# GLYMA_08G152800 (LRRNT_2 domain-containing protein), Glycine max

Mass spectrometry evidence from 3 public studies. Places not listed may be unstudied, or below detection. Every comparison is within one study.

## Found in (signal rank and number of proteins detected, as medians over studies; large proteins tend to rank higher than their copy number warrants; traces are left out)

* root	no. 2100 of 5500 (1 study)
* radicle	no. 1900 of 3100 (1 study)
* leaf	no. 4500 of 7200 (1 study)

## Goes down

* roots including hypocotyl of 4-day-old soybean seedlings, flooding-tolerant mutant line; flooding (2 days) vs non-flooded, in mutant line: 1.7-fold (n=3)